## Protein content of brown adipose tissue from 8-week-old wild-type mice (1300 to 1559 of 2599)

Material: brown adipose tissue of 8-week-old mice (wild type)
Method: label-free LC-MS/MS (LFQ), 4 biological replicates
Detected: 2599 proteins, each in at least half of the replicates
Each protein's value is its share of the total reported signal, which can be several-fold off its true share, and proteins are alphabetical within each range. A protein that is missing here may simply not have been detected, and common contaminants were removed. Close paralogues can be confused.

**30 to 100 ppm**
gene	accession	protein
Abcb7	Q61102	Iron-sulfur clusters transporter ABCB7, mitochondrial
Akap1	O08715	A-kinase anchor protein 1, mitochondrial
Akr1e2	Q9DCT1	1,5-anhydro-D-fructose reductase
Aox1	O54754	Aldehyde oxidase 1
Api5	O35841	Apoptosis inhibitor 5
Asah1	Q9WV54	Acid ceramidase
Asph	Q8BSY0	Aspartyl/asparaginyl beta-hydroxylase
Atl2	Q6PA06	Atlastin-2
Ca5b	Q9QZA0	Carbonic anhydrase 5B, mitochondrial
Cdh13	Q9WTR5	Cadherin-13
Ckap4	Q8BMK4	Cytoskeleton-associated protein 4
Coro1a	O89053	Coronin-1A
Cpne3	Q8BT60	Copine-3
Ctbp1	O88712	C-terminal-binding protein 1
Ctsz	Q9WUU7	Cathepsin Z
Cyp4b1	Q64462	Cytochrome P450 4B1
Dag1	Q62165	Dystroglycan 1
Dpysl3	Q62188	Dihydropyrimidinase-related protein 3
Echdc2	Q3TLP5	Enoyl-CoA hydratase domain-containing protein 2, mitochondrial
Ehd4	Q9EQP2	EH domain-containing protein 4
Eif3g	Q9Z1D1	Eukaryotic translation initiation factor 3 subunit G
Eif3i	Q9QZD9	Eukaryotic translation initiation factor 3 subunit I
Eif5	P59325	Eukaryotic translation initiation factor 5
Epx	P49290	Eosinophil peroxidase
Erp44	Q9D1Q6	Endoplasmic reticulum resident protein 44
Ethe1	Q9DCM0	Persulfide dioxygenase ETHE1, mitochondrial
F2	P19221	Prothrombin
Fars2	Q99M01	Phenylalanine--tRNA ligase, mitochondrial
Fcsk	Q7TMC8	L-fucose kinase
Hdgf	P51859	Hepatoma-derived growth factor
Hprt1	P00493	Hypoxanthine-guanine phosphoribosyltransferase
Hsd17b11	Q9EQ06	Estradiol 17-beta-dehydrogenase 11
Hsph1	Q61699	Heat shock protein 105 kDa
Ilf2	Q9CXY6	Interleukin enhancer-binding factor 2
Itpa	Q9D892	Inosine triphosphate pyrophosphatase
Jup	Q02257	Junction plakoglobin
Khsrp	Q3U0V1	Far upstream element-binding protein 2
Kpna4	O35343	Importin subunit alpha-3
Mapk1	P63085	Mitogen-activated protein kinase 1
Mars1	Q68FL6	Methionine--tRNA ligase, cytoplasmic
Mcee	Q9D1I5	Methylmalonyl-CoA epimerase, mitochondrial
Micos10	Q7TNS2	MICOS complex subunit Mic10
Mrc1	Q61830	Macrophage mannose receptor 1
Mrpl16	Q99N93	Large ribosomal subunit protein uL16m
Mrpl19	Q9D338	Large ribosomal subunit protein bL19m
Mrpl23	O35972	Large ribosomal subunit protein uL23m
Mrpl9	Q99N94	Large ribosomal subunit protein bL9m
Mrps34	Q9JIK9	Small ribosomal subunit protein mS34
Mrs2	Q5NCE8	Magnesium transporter MRS2 homolog, mitochondrial
Mtatp8	P03930	ATP synthase F(0) complex subunit 8
Mtif2	Q91YJ5	Translation initiation factor IF-2, mitochondrial
Nap1l1	P28656	Nucleosome assembly protein 1-like 1
Napa	Q9DB05	Alpha-soluble NSF attachment protein
Nckap1	P28660	Nck-associated protein 1
Ndufaf7	Q9CWG8	Protein arginine methyltransferase NDUFAF7, mitochondrial
Nln	Q91YP2	Neurolysin, mitochondrial
Nudc	O35685	Nuclear migration protein nudC
Nudt21	Q9CQF3	Cleavage and polyadenylation specificity factor subunit 5
Orm1	Q60590	Alpha-1-acid glycoprotein 1
Oxsr1	Q6P9R2	Serine/threonine-protein kinase OSR1
Pank1	Q8K4K6	Pantothenate kinase 1
Pde3b	Q61409	cGMP-inhibited 3',5'-cyclic phosphodiesterase 3B
Pgm2	Q7TSV4	Phosphopentomutase
Pgrmc1	O55022	Membrane-associated progesterone receptor component 1
Plaa	P27612	Phospholipase A-2-activating protein
Pm20d1	Q8C165	N-fatty-acyl-amino acid synthase/hydrolase PM20D1
Pon2	Q62086	Serum paraoxonase/arylesterase 2
Ppm1b	P36993	Protein phosphatase 1B
Ppox	P51175	Protoporphyrinogen oxidase
Ppp5c	Q60676	Serine/threonine-protein phosphatase 5
Prpf19	Q99KP6	Pre-mRNA-processing factor 19
Ptpmt1	Q66GT5	Phosphatidylglycerophosphatase and protein-tyrosine phosphatase 1
Purb	O35295	Transcriptional regulator protein Pur-beta
QNG1	G3X8U3	Queuosine 5'-phosphate N-glycosylase/hydrolase
Rab8a	P55258	Ras-related protein Rab-8A
Rps15	P62843	Small ribosomal subunit protein uS19
Rps26	P62855	Small ribosomal subunit protein eS26
Sccpdh	Q8R127	Saccharopine dehydrogenase-like oxidoreductase
Sec22b	O08547	Vesicle-trafficking protein SEC22b
Sephs2	P97364	Selenide, water dikinase 2
Serpinb9	O08797	Leukocyte elastase inhibitor
Sgcd	P82347	Delta-sarcoglycan
Sh3glb1	Q9JK48	Endophilin-B1
Sirt2	Q8VDQ8	NAD-dependent protein deacetylase sirtuin-2
Skt	A2AQ25	Sickle tail protein
Slc3a2	P10852	Amino acid transporter heavy chain SLC3A2
Slc4a4	O88343	Electrogenic sodium bicarbonate cotransporter 1
Stx12	Q9ER00	Syntaxin-12
Surf4	Q64310	Surfeit locus protein 4
Tars1	Q9D0R2	Threonine--tRNA ligase 1, cytoplasmic
Timm21	Q8CCM6	Mitochondrial import inner membrane translocase subunit Tim21
Timm29	Q8BGX2	Mitochondrial import inner membrane translocase subunit Tim29
Tmed5	Q9CXE7	Transmembrane emp24 domain-containing protein 5
Tnni2	P13412	Troponin I, fast skeletal muscle
Tpp1	O89023	Tripeptidyl-peptidase 1
Tsn	Q62348	Translin
Ubr4	A2AN08	E3 ubiquitin-protein ligase UBR4
Upf1	Q9EPU0	Regulator of nonsense transcripts 1
Uqcc1	Q9CWU6	Ubiquinol-cytochrome c reductase complex assembly factor 1
Vps13a	Q5H8C4	Intermembrane lipid transfer protein VPS13A
Vps26b	Q8C0E2	Vacuolar protein sorting-associated protein 26B
Xpnpep3	B7ZMP1	Xaa-Pro aminopeptidase 3
Ybx2	Q9Z2C8	Y-box-binding protein 2
Ykt6	Q9CQW1	Synaptobrevin homolog YKT6

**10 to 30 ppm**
symbol	accession	description
Aarsd1	Q3THG9	Alanyl-tRNA editing protein Aarsd1
Abcd2	Q61285	ATP-binding cassette sub-family D member 2
Abhd12	Q99LR1	Lysophosphatidylserine lipase ABHD12
Acyp2	P56375	Acylphosphatase-2
Add3	Q9QYB5	Gamma-adducin
Adss2	P46664	Adenylosuccinate synthetase isozyme 2
Agpat1	O35083	1-acyl-sn-glycerol-3-phosphate acyltransferase alpha
Aimp1	P31230	Aminoacyl tRNA synthase complex-interacting multifunctional protein 1
Anp32b	Q9EST5	Acidic leucine-rich nuclear phosphoprotein 32 family member B
Ap2a1	P17426	AP-2 complex subunit alpha-1
Ap3b1	Q9Z1T1	AP-3 complex subunit beta-1
Aqp7	O54794	Aquaporin-7
Armc1	Q9D7A8	Armadillo repeat-containing protein 1
Atad1	Q9D5T0	Outer mitochondrial transmembrane helix translocase
Atp5mk	Q78IK2	ATP synthase F(0) complex subunit k, mitochondrial
B2m	P01887	Beta-2-microglobulin
Btnl9	Q8BJE2	Butyrophilin-like protein 9
Calm3/Calm2/Calm1	P0DP28	Calmodulin-3
Capza1	P47753	F-actin-capping protein subunit alpha-1
Cdc37	Q61081	Hsp90 co-chaperone Cdc37
Cdh5	P55284	Cadherin-5
Cdk5	P49615	Cyclin-dependent kinase 5
Cers2	Q924Z4	Ceramide synthase 2
Cfl2	P45591	Cofilin-2
Clpb	Q60649	Mitochondrial disaggregase
Cope	O89079	Coatomer subunit epsilon
Cops6	O88545	COP9 signalosome complex subunit 6
Coro1c	Q9WUM4	Coronin-1C
Cox7a2l	Q61387	Cytochrome c oxidase subunit 7A2-like, mitochondrial
Cpn2	Q9DBB9	Carboxypeptidase N subunit 2
Crip2	Q9DCT8	Cysteine-rich protein 2
Crk	Q64010	Adapter molecule crk
Csde1	Q91W50	Cold shock domain-containing protein E1
Csl	Q80X68	Citrate synthase
Cul5	Q9D5V5	Cullin-5
Ddah2	Q99LD8	Putative hydrolase DDAH2
Dlg1	Q811D0	Disks large homolog 1
Dusp3	Q9D7X3	Dual specificity protein phosphatase 3
Dync1li1	Q8R1Q8	Cytoplasmic dynein 1 light intermediate chain 1
Ecpas	Q6PDI5	Proteasome adapter and scaffold protein ECM29
Eif4e	P63073	Eukaryotic translation initiation factor 4E
Eif4e3	Q9DBB5	Eukaryotic translation initiation factor 4E type 3
Eif4g2	Q62448	Eukaryotic translation initiation factor 4 gamma 2
Elob	P62869	Elongin-B
Emc2	Q9CRD2	ER membrane protein complex subunit 2
Emc7	Q9EP72	Endoplasmic reticulum membrane protein complex subunit 7
Erp29	P57759	Endoplasmic reticulum resident protein 29
Esam	Q925F2	Endothelial cell-selective adhesion molecule
Etf1	Q8BWY3	Eukaryotic peptide chain release factor subunit 1
Fubp1	Q91WJ8	Far upstream element-binding protein 1
Fundc2	Q9D6K8	FUN14 domain-containing protein 2
Fuom	Q8R2K1	Fucose mutarotase
Gak	Q99KY4	Cyclin-G-associated kinase
Glb1	P23780	Beta-galactosidase
Gmppb	Q8BTZ7	Mannose-1-phosphate guanylyltransferase catalytic subunit beta
Gnao1	P18872	Guanine nucleotide-binding protein G(o) subunit alpha
Gspt1	Q8R050	Eukaryotic peptide chain release factor GTP-binding subunit ERF3A
Gstt1	Q64471	Glutathione S-transferase theta-1
H2-K1	P03991	H-2 class I histocompatibility antigen, K-W28 alpha chain
Hdac2	P70288	Histone deacetylase 2
Hebp1	Q9R257	Heme-binding protein 1
Hnrnpf	Q9Z2X1	Heterogeneous nuclear ribonucleoprotein F
Igkv1-110	P01631	Ig kappa chain V-II region 26-10
Ipo7	Q9EPL8	Importin-7
Itih1	Q61702	Inter-alpha-trypsin inhibitor heavy chain H1
Kyat1	Q8BTY1	Kynurenine--oxoglutarate transaminase 1
Lactb	Q9EP89	Serine beta-lactamase-like protein LACTB, mitochondrial
Lmf1	Q3U3R4	Lipase maturation factor 1
Lpp	Q8BFW7	Lipoma-preferred partner homolog
M6pr	P24668	Cation-dependent mannose-6-phosphate receptor
Mapk14	P47811	Mitogen-activated protein kinase 14
Mcu	Q3UMR5	Calcium uniporter protein, mitochondrial
Memo1	Q91VH6	Protein MEMO1
Mpdu1	Q9R0Q9	Mannose-P-dolichol utilization defect 1 protein
Mrpl22	Q8BU88	Large ribosomal subunit protein uL22m
Mrpl24	Q9CQ06	Large ribosomal subunit protein uL24m
Mrps26	Q80ZS3	Small ribosomal subunit protein mS26
Mrps7	Q80X85	Small ribosomal subunit protein uS7m
Ndufaf4	Q9D1H6	NADH dehydrogenase [ubiquinone] 1 alpha subcomplex assembly factor 4
Nfu1	Q9QZ23	NFU1 iron-sulfur cluster scaffold homolog, mitochondrial
Niban1	Q3UW53	Protein Niban 1
Nif3l1	Q9EQ80	NIF3-like protein 1
Nlrx1	Q3TL44	NLR family member X1
Nme1	P15532	Nucleoside diphosphate kinase A
Npm1	Q61937	Nucleophosmin
Nudt12	Q9DCN1	NAD-capped RNA hydrolase NUDT12
Nudt19	P11930	Acyl-coenzyme A diphosphatase NUDT19
Nudt2	P56380	Bis(5'-nucleosyl)-tetraphosphatase [asymmetrical]
Ogt	Q8CGY8	UDP-N-acetylglucosamine--peptide N-acetylglucosaminyltransferase 110 kDa subunit
Oxa1l	Q8BGA9	Mitochondrial inner membrane protein OXA1L
Pabpc4	Q91YZ8	Polyadenylate-binding protein
Pacsin2	Q9WVE8	Protein kinase C and casein kinase substrate in neurons protein 2
Pak2	Q8CIN4	Serine/threonine-protein kinase PAK 2
Parl	Q5XJY4	Presenilin-associated rhomboid-like protein, mitochondrial
Pcmt1	P23506	Protein-L-isoaspartate(D-aspartate) O-methyltransferase
Pcyt2	Q922E4	Ethanolamine-phosphate cytidylyltransferase
Pdlim5	Q8CI51	PDZ and LIM domain protein 5
Pepd	Q11136	Xaa-Pro dipeptidase
Pgrmc2	Q80UU9	Membrane-associated progesterone receptor component 2
Phkb	Q7TSH2	Phosphorylase b kinase regulatory subunit beta
Pi4ka	E9Q3L2	Phosphatidylinositol 4-kinase alpha
Pisd	Q8BSF4	Phosphatidylserine decarboxylase proenzyme, mitochondrial
Pitpnb	P53811	Phosphatidylinositol transfer protein beta isoform
Plcb3	P51432	1-phosphatidylinositol 4,5-bisphosphate phosphodiesterase beta-3
Ppid	Q9CR16	Peptidyl-prolyl cis-trans isomerase D
Ppp1ca	P62137	Serine/threonine-protein phosphatase PP1-alpha catalytic subunit
Ppp3ca	P63328	Protein phosphatase 3 catalytic subunit alpha
Prkar1a	Q9DBC7	cAMP-dependent protein kinase type I-alpha regulatory subunit
Psmd8	Q9CX56	26S proteasome non-ATPase regulatory subunit 8
Rab5b	P61021	Ras-related protein Rab-5B
Rap1gds1	E9Q912	Rap1 GTPase-GDP dissociation stimulator 1
Rbbp9	O88851	Serine hydrolase RBBP9
Rhog	P84096	Rho-related GTP-binding protein RhoG
Rpl35a	O55142	Large ribosomal subunit protein eL33
Rps27	Q6ZWU9	Small ribosomal subunit protein eS27
Rps6ka3	P18654	Ribosomal protein S6 kinase alpha-3
S100a10	P08207	Protein S100-A10
Sars2	Q9JJL8	Serine--tRNA ligase, mitochondrial
Sco2	Q8VCL2	Protein SCO2 homolog, mitochondrial
Sec61a1	P61620	Protein transport protein Sec61 subunit alpha isoform 1
Set	Q9EQU5	Protein SET
Sf3b3	Q921M3	Splicing factor 3B subunit 3
Sfxn3	Q91V61	Sideroflexin-3
Sgta	Q8BJU0	Small glutamine-rich tetratricopeptide repeat-containing protein alpha
Sh3glb2	Q8R3V5	Endophilin-B2
Sirt3	Q8R104	NAD-dependent protein deacetylase sirtuin-3
Slc1a3	P56564	Excitatory amino acid transporter 1
Slc25a16	Q8C0K5	Solute carrier family 25 member 16
Snrpb/Snrpn	P27048	Small nuclear ribonucleoprotein-associated protein B
Snrpd3	P62320	Small nuclear ribonucleoprotein Sm D3
Snx5	Q9D8U8	Sorting nexin-5
Srm	Q64674	Spermidine synthase
Srsf2	Q62093	Serine/arginine-rich splicing factor 2
Srsf3	P84104	Serine/arginine-rich splicing factor 3
Ssb	P32067	Lupus La protein homolog
Ssr4	Q62186	Translocon-associated protein subunit delta
Stim1	P70302	Stromal interaction molecule 1
Supv3l1	Q80YD1	ATP-dependent RNA helicase SUPV3L1, mitochondrial
Tapbp	Q9R233	Tapasin
Tars2	Q3UQ84	Threonine--tRNA ligase, mitochondrial
Tinagl1	Q99JR5	Tubulointerstitial nephritis antigen-like
Tmlhe	Q91ZE0	Trimethyllysine dioxygenase, mitochondrial
Tmx2	Q9D710	Thioredoxin-related transmembrane protein 2
Tmx3	Q8BXZ1	Protein disulfide-isomerase TMX3
Tor1aip1	Q921T2	Torsin-1A-interacting protein 1
Tpp2	Q64514	Tripeptidyl-peptidase 2
Tppp3	Q9CRB6	Tubulin polymerization-promoting protein family member 3
Trim28	Q62318	Transcription intermediary factor 1-beta
Ube2k	P61087	Ubiquitin-conjugating enzyme E2 K
Uchl3/Uchl4	Q9JKB1	Ubiquitin carboxyl-terminal hydrolase isozyme L3
Ugdh	O70475	UDP-glucose 6-dehydrogenase
Usp7	Q6A4J8	Ubiquitin carboxyl-terminal hydrolase 7
Vars2	Q3U2A8	Valine--tRNA ligase, mitochondrial
Vtn	P29788	Vitronectin
Yars1	Q91WQ3	Tyrosine--tRNA ligase, cytoplasmic
Ybx1	P62960	Y-box-binding protein 1